## HD family hydrolase (HVO_1164), Haloferax volcanii

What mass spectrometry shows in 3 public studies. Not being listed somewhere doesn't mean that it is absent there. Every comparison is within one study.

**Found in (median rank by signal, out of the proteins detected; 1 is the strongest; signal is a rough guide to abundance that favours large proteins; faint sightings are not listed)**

- cultured cells  rank 330 of 2100 (2 studies, 260 to 390)

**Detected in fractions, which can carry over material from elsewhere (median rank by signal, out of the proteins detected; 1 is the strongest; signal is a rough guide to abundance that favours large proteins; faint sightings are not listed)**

- cultured cells, soluble fraction  rank 480 of 2200 (1 study)
- cultured cells, membranes  rank 630 of 2200 (1 study)